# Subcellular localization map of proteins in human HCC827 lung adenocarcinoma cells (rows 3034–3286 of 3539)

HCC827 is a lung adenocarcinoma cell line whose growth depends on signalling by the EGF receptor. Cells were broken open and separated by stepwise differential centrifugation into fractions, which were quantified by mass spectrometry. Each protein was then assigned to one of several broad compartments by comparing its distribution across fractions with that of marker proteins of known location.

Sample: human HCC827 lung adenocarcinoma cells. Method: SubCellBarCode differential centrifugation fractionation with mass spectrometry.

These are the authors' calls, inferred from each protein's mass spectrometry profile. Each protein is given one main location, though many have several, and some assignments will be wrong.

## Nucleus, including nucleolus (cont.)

| Gene | Accession | Protein name | Note |
| --- | --- | --- | --- |
| DNMT3B | Q9UBC3 | DNA (cytosine-5)-methyltransferase 3B |  |
| DNTTIP2 | Q5QJE6 | Deoxynucleotidyltransferase terminal-interacting protein 2 |  |
| DOT1L | Q8TEK3 | Histone-lysine N-methyltransferase, H3 lysine-79 specific |  |
| EBNA1BP2 | Q99848 | Probable rRNA-processing protein EBP2 |  |
| ESF1 | Q9H501 | ESF1 homolog |  |
| FBL | P22087 | rRNA 2'-O-methyltransferase fibrillarin |  |
| FCF1 | Q9Y324 | rRNA-processing protein FCF1 homolog |  |
| FSAF1 | Q8NDD1 | 40S small subunit processome assembly factor 1 |  |
| FTSJ3 | Q8IY81 | pre-rRNA 2'-O-ribose RNA methyltransferase FTSJ3 |  |
| FYTTD1 | Q96QD9 | UAP56-interacting factor |  |
| GAR1 | Q9NY12 | H/ACA ribonucleoprotein complex subunit 1 |  |
| GMCL1 | Q96IK5 | Germ cell-less protein-like 1 |  |
| GNL2 | Q13823 | Nucleolar GTP-binding protein 2 |  |
| GNL3 | Q9BVP2 | Guanine nucleotide-binding protein-like 3 |  |
| GTPBP4 | Q9BZE4 | GTP-binding protein 4 |  |
| HEATR1 | Q9H583 | HEAT repeat-containing protein 1 |  |
| HMGN4 | O00479 | High mobility group nucleosome-binding domain-containing protein 4 |  |
| HNRNPA1 | P09651 | Heterogeneous nuclear ribonucleoprotein A1 |  |
| HNRNPA2B1 | P22626 | Heterogeneous nuclear ribonucleoproteins A2/B1 |  |
| HNRNPA3 | P51991 | Heterogeneous nuclear ribonucleoprotein A3 |  |
| HNRNPC | P07910 | Heterogeneous nuclear ribonucleoproteins C1/C2 |  |
| HNRNPDL | O14979 | Heterogeneous nuclear ribonucleoprotein D-like |  |
| HNRNPH3 | P31942 | Heterogeneous nuclear ribonucleoprotein H3 |  |
| HNRNPL | P14866 | Heterogeneous nuclear ribonucleoprotein L |  |
| HNRNPR | O43390 | Heterogeneous nuclear ribonucleoprotein R |  |
| INCENP | Q9NQS7 | Inner centromere protein |  |
| INO80 | Q9ULG1 | Chromatin-remodeling ATPase INO80 |  |
| ISG20L2 | Q9H9L3 | Interferon-stimulated 20 kDa exonuclease-like 2 |  |
| KAT6A | Q92794 | Histone acetyltransferase KAT6A |  |
| KNOP1 | Q1ED39 | Lysine-rich nucleolar protein 1 |  |
| KRI1 | Q8N9T8 | Protein KRI1 homolog |  |
| KRR1 | Q13601 | KRR1 small subunit processome component homolog |  |
| LAS1L | Q9Y4W2 | Ribosomal biogenesis protein LAS1L |  |
| MAFG | O15525 | Transcription factor MafG |  |
| MAFK | O60675 | Transcription factor MafK |  |
| MATR3 | P43243 | Matrin-3 |  |
| MBD1 | Q9UIS9 | Methyl-CpG-binding domain protein 1 |  |
| MECP2 | P51608 | Methyl-CpG-binding protein 2 |  |
| MEN1 | O00255 | Menin |  |
| MIS18BP1 | Q6P0N0 | Mis18-binding protein 1 |  |
| MKI67 | P46013 | Proliferation marker protein Ki-67 |  |
| MPHOSPH10 | O00566 | U3 small nucleolar ribonucleoprotein protein MPP10 |  |
| MPND | Q8N594 | MPN domain-containing protein |  |
| MTF2 | Q9Y483 | Metal-response element-binding transcription factor 2 |  |
| MYBBP1A | Q9BQG0 | Myb-binding protein 1A |  |
| NAT10 | Q9H0A0 | RNA cytidine acetyltransferase |  |
| NGDN | Q8NEJ9 | Neuroguidin |  |
| NHP2 | Q9NX24 | H/ACA ribonucleoprotein complex subunit 2 |  |
| NIFK | Q9BYG3 | MKI67 FHA domain-interacting nucleolar phosphoprotein |  |
| NIP7 | Q9Y221 | 60S ribosome subunit biogenesis protein NIP7 homolog |  |
| NKRF | O15226 | NF-kappa-B-repressing factor |  |
| NOC2L | Q9Y3T9 | Nucleolar complex protein 2 homolog |  |
| NOC3L | Q8WTT2 | Nucleolar complex protein 3 homolog |  |
| NOC4L | Q9BVI4 | Nucleolar complex protein 4 homolog |  |
| NOL10 | Q9BSC4 | Nucleolar protein 10 |  |
| NOL11 | Q9H8H0 | Nucleolar protein 11 |  |
| NOL6 | Q9H6R4 | Nucleolar protein 6 |  |
| NOL7 | Q9UMY1 | U3 small nucleolar RNA-associated protein NOL7 |  |
| NOL8 | Q76FK4 | Nucleolar protein 8 |  |
| NOL9 | Q5SY16 | Polynucleotide 5'-hydroxyl-kinase NOL9 |  |
| NOP10 | Q9NPE3 | H/ACA ribonucleoprotein complex subunit 3 |  |
| NOP14 | P78316 | Nucleolar protein 14 |  |
| NOP2 | P46087 | 28S rRNA (cytosine(4447)-C(5))-methyltransferase |  |
| NOP56 | O00567 | Nucleolar protein 56 |  |
| NOP58 | Q9Y2X3 | Nucleolar protein 58 |  |
| NSA2 | O95478 | Ribosome biogenesis protein NSA2 homolog |  |
| NUP160 | Q12769 | Nuclear pore complex protein Nup160 |  |
| NUP205 | Q92621 | Nuclear pore complex protein Nup205 |  |
| NUP210 | Q8TEM1 | Nuclear pore membrane glycoprotein 210 |  |
| NVL | O15381 | Nuclear valosin-containing protein-like |  |
| ORC1 | Q13415 | Origin recognition complex subunit 1 |  |
| PAK1IP1 | Q9NWT1 | p21-activated protein kinase-interacting protein 1 |  |
| PBRM1 | Q86U86 | Protein polybromo-1 |  |
| PDCD11 | Q14690 | Protein RRP5 homolog |  |
| PES1 | O00541 | Pescadillo homolog |  |
| PHF10 | Q8WUB8 | PHD finger protein 10 |  |
| PHF2 | O75151 | Lysine-specific demethylase PHF2 |  |
| PHIP | Q8WWQ0 | PH-interacting protein |  |
| PINX1 | Q96BK5 | PIN2/TERF1-interacting telomerase inhibitor 1 |  |
| PNN | Q9H307 | Pinin |  |
| POM121 | Q96HA1 | Nuclear envelope pore membrane protein POM 121 |  |
| POM121C | A8CG34 | Nuclear envelope pore membrane protein POM 121C |  |
| PPAN | Q9NQ55 | Suppressor of SWI4 1 homolog |  |
| PPHLN1 | Q8NEY8 | Periphilin-1 |  |
| PPM1D | O15297 | Protein phosphatase 1D |  |
| PWP2 | Q15269 | Periodic tryptophan protein 2 homolog |  |
| PWWP2A | Q96N64 | PWWP domain-containing protein 2A |  |
| RALY | Q9UKM9 | RNA-binding protein Raly |  |
| RBM19 | Q9Y4C8 | Probable RNA-binding protein 19 |  |
| RBM28 | Q9NW13 | RNA-binding protein 28 |  |
| RBM34 | P42696 | RNA-binding protein 34 |  |
| RBM45 | Q8IUH3 | RNA-binding protein 45 |  |
| RBMX | P38159 | RNA-binding motif protein, X chromosome |  |
| RCL1 | Q9Y2P8 | RNA 3'-terminal phosphate cyclase-like protein |  |
| REXO4 | Q9GZR2 | RNA exonuclease 4 |  |
| RLF | Q13129 | Zinc finger protein Rlf |  |
| RNPS1 | Q15287 | RNA-binding protein with serine-rich domain 1 |  |
| RPF1 | Q9H9Y2 | Ribosome production factor 1 |  |
| RPF2 | Q9H7B2 | Ribosome production factor 2 homolog |  |
| RPL7L1 | Q6DKI1 | Ribosomal protein uL30-like |  |
| RPS19BP1 | Q86WX3 | Active regulator of SIRT1 |  |
| RRP1 | P56182 | Ribosomal RNA processing protein 1 homolog A |  |
| RRP12 | Q5JTH9 | RRP12-like protein |  |
| RRP15 | Q9Y3B9 | RRP15-like protein |  |
| RRP1B | Q14684 | Ribosomal RNA processing protein 1 homolog B |  |
| RRP36 | Q96EU6 | Ribosomal RNA processing protein 36 homolog |  |
| RRP7A | Q9Y3A4 | Ribosomal RNA-processing protein 7 homolog A |  |
| RRP8 | O43159 | Ribosomal RNA-processing protein 8 |  |
| RRS1 | Q15050 | Ribosome biogenesis regulatory protein homolog |  |
| RSF1 | Q96T23 | Remodeling and spacing factor 1 |  |
| RSL1D1 | O76021 | Ribosomal L1 domain-containing protein 1 |  |
| RSL24D1 | Q9UHA3 | Probable ribosome biogenesis protein RLP24 |  |
| SAFB | Q15424 | Scaffold attachment factor B1 |  |
| SAFB2 | Q14151 | Scaffold attachment factor B2 |  |
| SAP18 | O00422 | Histone deacetylase complex subunit SAP18 |  |
| SCAF1 | Q9H7N4 | Splicing factor, arginine/serine-rich 19 |  |
| SLTM | Q9NWH9 | SAFB-like transcription modulator |  |
| SON | P18583 | Protein SON |  |
| SP110 | Q9HB58 | Sp110 nuclear body protein |  |
| SRFBP1 | Q8NEF9 | Serum response factor-binding protein 1 | UniProt's location: cytoplasm and perinuclear region |
| SRSF7 | Q16629 | Serine/arginine-rich splicing factor 7 |  |
| SRSF9 | Q13242 | Serine/arginine-rich splicing factor 9 |  |
| STRBP | Q96SI9 | Spermatid perinuclear RNA-binding protein | UniProt's location: cytoplasm |
| SUGP2 | Q8IX01 | SURP and G-patch domain-containing protein 2 |  |
| SUN1 | O94901 | SUN domain-containing protein 1 |  |
| SURF6 | O75683 | Surfeit locus protein 6 |  |
| SUV39H1 | O43463 | Histone-lysine N-methyltransferase SUV39H1 |  |
| SUV39H2 | Q9H5I1 | Histone-lysine N-methyltransferase SUV39H2 |  |
| SYF2 | O95926 | Pre-mRNA-splicing factor SYF2 |  |
| SYNE2 | Q8WXH0 | Nesprin-2 |  |
| TBL3 | Q12788 | Transducin beta-like protein 3 |  |
| TEX10 | Q9NXF1 | Testis-expressed protein 10 |  |
| TFAP2C | Q92754 | Transcription factor AP-2 gamma |  |
| TMEM201 | Q5SNT2 | Transmembrane protein 201 |  |
| TOP2A | P11388 | DNA topoisomerase 2-alpha |  |
| TOP2B | Q02880 | DNA topoisomerase 2-beta |  |
| TOR1AIP1 | Q5JTV8 | Torsin-1A-interacting protein 1 |  |
| TRA2B | P62995 | Transformer-2 protein homolog beta |  |
| TTF1 | Q15361 | Transcription termination factor 1 |  |
| UBN1 | Q9NPG3 | Ubinuclein-1 |  |
| URB1 | O60287 | Nucleolar pre-ribosomal-associated protein 1 |  |
| URB2 | Q14146 | Unhealthy ribosome biogenesis protein 2 homolog |  |
| USP36 | Q9P275 | Ubiquitin carboxyl-terminal hydrolase 36 |  |
| UTP14A | Q9BVJ6 | U3 small nucleolar RNA-associated protein 14 homolog A |  |
| UTP15 | Q8TED0 | U3 small nucleolar RNA-associated protein 15 homolog |  |
| UTP18 | Q9Y5J1 | U3 small nucleolar RNA-associated protein 18 homolog |  |
| UTP20 | O75691 | Small subunit processome component 20 homolog |  |
| UTP3 | Q9NQZ2 | Something about silencing protein 10 |  |
| WDR18 | Q9BV38 | WD repeat-containing protein 18 |  |
| WDR3 | Q9UNX4 | WD repeat-containing protein 3 |  |
| WDR36 | Q8NI36 | WD repeat-containing protein 36 |  |
| WDR43 | Q15061 | WD repeat-containing protein 43 |  |
| WDR46 | O15213 | WD repeat-containing protein 46 |  |
| WDR74 | Q6RFH5 | WD repeat-containing protein 74 |  |
| WDR75 | Q8IWA0 | WD repeat-containing protein 75 |  |
| XPC | Q01831 | DNA repair protein complementing XP-C cells |  |
| ZBTB38 | Q8NAP3 | Zinc finger and BTB domain-containing protein 38 |  |
| ZC3H11A | O75152 | Zinc finger CCCH domain-containing protein 11A |  |
| ZC3H14 | Q6PJT7 | Zinc finger CCCH domain-containing protein 14 |  |
| ZC3H3 | Q8IXZ2 | Zinc finger CCCH domain-containing protein 3 |  |
| ZCCHC7 | Q8N3Z6 | Zinc finger CCHC domain-containing protein 7 |  |
| ZFR | Q96KR1 | Zinc finger RNA-binding protein |  |
| ZFX | P17010 | Zinc finger X-chromosomal protein |  |
| ZMYND11 | Q15326 | Zinc finger MYND domain-containing protein 11 |  |
| ZNF263 | O14978 | Zinc finger protein 263 |  |
| ZNF280C | Q8ND82 | Zinc finger protein 280C |  |
| ZNF326 | Q5BKZ1 | DBIRD complex subunit ZNF326 |  |
| ZNF397 | Q8NF99 | Zinc finger protein 397 |  |
| ZNF512 | Q96ME7 | Zinc finger protein 512 |  |
| ZNF557 | Q8N988 | Zinc finger protein 557 |  |
| ZNF646 | O15015 | Zinc finger protein 646 |  |

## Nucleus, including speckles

| Gene | Accession | Protein name | Note |
| --- | --- | --- | --- |
| ACIN1 | Q9UKV3 | Apoptotic chromatin condensation inducer in the nucleus |  |
| ADNP | Q9H2P0 | Activity-dependent neuroprotector homeobox protein |  |
| ADNP2 | Q6IQ32 | Activity-dependent neuroprotector homeobox protein 2 |  |
| AQR | O60306 | RNA helicase aquarius |  |
| ARHGAP11A | Q6P4F7 | Rho GTPase-activating protein 11A |  |
| ARID4A | P29374 | AT-rich interactive domain-containing protein 4A |  |
| ATF2 | P15336 | Cyclic AMP-dependent transcription factor ATF-2 |  |
| ATF7 | P17544 | Cyclic AMP-dependent transcription factor ATF-7 |  |
| ATRX | P46100 | Transcriptional regulator ATRX |  |
| AURKB | Q96GD4 | Aurora kinase B |  |
| BAHD1 | Q8TBE0 | Bromo adjacent homology domain-containing 1 protein |  |
| BCL11A | Q9H165 | BCL11 transcription factor A |  |
| BCL7A | Q4VC05 | B-cell CLL/lymphoma 7 protein family member A |  |
| BCOR | Q6W2J9 | BCL-6 corepressor |  |
| BOP1 | Q14137 | Ribosome biogenesis protein BOP1 |  |
| BPTF | Q12830 | Nucleosome-remodeling factor subunit BPTF |  |
| BRD2 | P25440 | Bromodomain-containing protein 2 |  |
| C14orf93 | Q9H972 | Uncharacterized protein C14orf93 | UniProt's location: secreted |
| CABIN1 | Q9Y6J0 | Calcineurin-binding protein cabin-1 |  |
| CACTIN | Q8WUQ7 | Splicing factor Cactin |  |
| CBX1 | P83916 | Chromobox protein homolog 1 |  |
| CBX2 | Q14781 | Chromobox protein homolog 2 |  |
| CBX5 | P45973 | Chromobox protein homolog 5 |  |
| CCDC71L | Q8N9Z2 | Coiled-coil domain-containing protein 71L |  |
| CDCA2 | Q69YH5 | Cell division cycle-associated protein 2 |  |
| CDCA5 | Q96FF9 | Sororin |  |
| CDYL | Q9Y232 | Chromodomain Y-like protein |  |
| CHAMP1 | Q96JM3 | Chromosome alignment-maintaining phosphoprotein 1 |  |
| CHERP | Q8IWX8 | Calcium homeostasis endoplasmic reticulum protein | UniProt's location: cytoplasm and perinuclear region |
| CHRAC1 | Q9NRG0 | Chromatin accessibility complex protein 1 |  |
| CKAP2 | Q8WWK9 | Cytoskeleton-associated protein 2 | UniProt's location: cytoplasm and cytoskeleton |
| CLK1 | P49759 | Dual specificity protein kinase CLK1 |  |
| CLK2 | P49760 | Dual specificity protein kinase CLK2 |  |
| CPSF2 | Q9P2I0 | Cleavage and polyadenylation specificity factor subunit 2 |  |
| CREB1 | P16220 | Cyclic AMP-responsive element-binding protein 1 |  |
| CSTF1 | Q05048 | Cleavage stimulation factor subunit 1 |  |
| CSTF3 | Q12996 | Cleavage stimulation factor subunit 3 |  |
| CWC22 | Q9HCG8 | Pre-mRNA-splicing factor CWC22 homolog |  |
| CWC25 | Q9NXE8 | Pre-mRNA-splicing factor CWC25 homolog |  |
| DDX39A | O00148 | ATP-dependent RNA helicase DDX39A |  |
| DDX39B | Q13838 | Spliceosome RNA helicase DDX39B |  |
| DDX49 | Q9Y6V7 | Probable ATP-dependent RNA helicase DDX49 |  |
| DEDD | O75618 | Death effector domain-containing protein |  |
| DMAP1 | Q9NPF5 | DNA methyltransferase 1-associated protein 1 |  |
| DNMT3A | Q9Y6K1 | DNA (cytosine-5)-methyltransferase 3A |  |
| E2F6 | O75461 | Transcription factor E2F6 |  |
| EHMT1 | Q9H9B1 | Histone-lysine N-methyltransferase EHMT1 |  |
| EHMT2 | Q96KQ7 | Histone-lysine N-methyltransferase EHMT2 |  |
| EIF4A3 | P38919 | Eukaryotic initiation factor 4A-III |  |
| ESCO1 | Q5FWF5 | N-acetyltransferase ESCO1 |  |
| ESRRA | P11474 | Steroid hormone receptor ERR1 |  |
| FANCD2 | Q9BXW9 | Fanconi anemia group D2 protein |  |
| FBXO28 | Q9NVF7 | F-box only protein 28 |  |
| FOSL2 | P15408 | Fos-related antigen 2 |  |
| GATAD2A | Q86YP4 | Transcriptional repressor p66-alpha |  |
| GLRX2 | Q9NS18 | Glutaredoxin-2, mitochondrial |  |
| GPANK1 | O95872 | G patch domain and ankyrin repeat-containing protein 1 |  |
| HCFC2 | Q9Y5Z7 | Host cell factor 2 |  |
| HLTF | Q14527 | Helicase-like transcription factor |  |
| HMG20A | Q9NP66 | High mobility group protein 20A |  |
| HMGN1 | P05114 | Non-histone chromosomal protein HMG-14 |  |
| HMGN2 | P05204 | Non-histone chromosomal protein HMG-17 |  |
| HMGN3 | Q15651 | High mobility group nucleosome-binding domain-containing protein 3 |  |
| HMGXB4 | Q9UGU5 | HMG domain-containing protein 4 |  |
| HNRNPH1 | P31943 | Heterogeneous nuclear ribonucleoprotein H |  |
| HNRNPH2 | P55795 | Heterogeneous nuclear ribonucleoprotein H2 |  |
| ING5 | Q8WYH8 | Inhibitor of growth protein 5 |  |
| INIP | Q9NRY2 | SOSS complex subunit C |  |
| INTS8 | Q75QN2 | Integrator complex subunit 8 |  |
| JADE1 | Q6IE81 | Protein Jade-1 |  |
| JRKL | Q9Y4A0 | Jerky protein homolog-like |  |
| JUN | P05412 | Transcription factor Jun |  |
| JUNB | P17275 | Transcription factor JunB |  |
| JUND | P17535 | Transcription factor JunD |  |
| KAT6B | Q8WYB5 | Histone acetyltransferase KAT6B |  |
| KCTD18 | Q6PI47 | BTB/POZ domain-containing protein KCTD18 |  |
| KDM1B | Q8NB78 | Lysine-specific histone demethylase 2 |  |
| KDM2A | Q9Y2K7 | Lysine-specific demethylase 2A |  |
| KDM4D | Q6B0I6 | Lysine-specific demethylase 4D |  |
| KDM5B | Q9UGL1 | Lysine-specific demethylase 5B |  |
| KHDRBS3 | O75525 | KH domain-containing, RNA-binding, signal transduction-associated protein 3 |  |
| KIF20A | O95235 | Kinesin-like protein KIF20A | UniProt's location: Golgi and cytoplasm |